Title: Gk2 (Glucokinase activity, related sequence 2), Rattus norvegicus

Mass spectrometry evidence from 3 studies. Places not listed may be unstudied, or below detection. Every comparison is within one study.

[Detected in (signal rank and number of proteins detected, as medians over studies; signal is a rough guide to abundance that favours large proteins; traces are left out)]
spermatids	rank 160 of 4200 (1 study)
spermatocytes	rank 210 of 4300 (1 study)
testis	rank 760 of 4400 (2 studies, 650 to 860)
Sertoli cells	rank 1200 of 4400 (1 study)
skeletal muscle	rank 1200 of 3400 (1 study)
lung	rank 2400 of 5100 (1 study)

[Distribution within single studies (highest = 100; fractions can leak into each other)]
kidney 100, testis 65, skeletal muscle 40, lung 15

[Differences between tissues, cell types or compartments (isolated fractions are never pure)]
Rattus norvegicus; lung vs kidney: 7× lower (n=4)
Rattus norvegicus; leg muscle vs kidney: 2.3× lower (n=4)